# F8a1, 40-kDa huntingtin-associated protein in Rattus norvegicus

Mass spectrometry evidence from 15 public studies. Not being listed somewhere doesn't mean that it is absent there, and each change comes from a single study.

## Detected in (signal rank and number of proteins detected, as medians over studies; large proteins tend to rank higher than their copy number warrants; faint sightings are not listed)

- cerebral cortex; #2400 of 3900 (1 study)
- hippocampus; #3500 of 6800 (4 studies, 1700 to 4500)
- frontal cortex; #3200 of 5800 (2 studies, 2500 to 4000)
- neurointermediate lobe of pituitary; #4100 of 6800 (1 study)
- bone marrow mesenchymal stromal cells; #4500 of 7300 (1 study)
- spinal cord; #4500 of 6700 (2 studies, 4200 to 4800)
- kidney; #4800 of 7600 (2 studies, 4700 to 4900)
- INS-1E cells; #6900 of 10000 (1 study)

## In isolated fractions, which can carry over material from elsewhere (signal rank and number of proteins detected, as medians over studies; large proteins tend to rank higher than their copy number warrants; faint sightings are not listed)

- brain, synaptic vesicles; #870 of 3200 (1 study)

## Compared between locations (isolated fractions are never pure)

- Rattus norvegicus INS-1E cells; cytoplasm vs total lysate: 2× higher (n=3)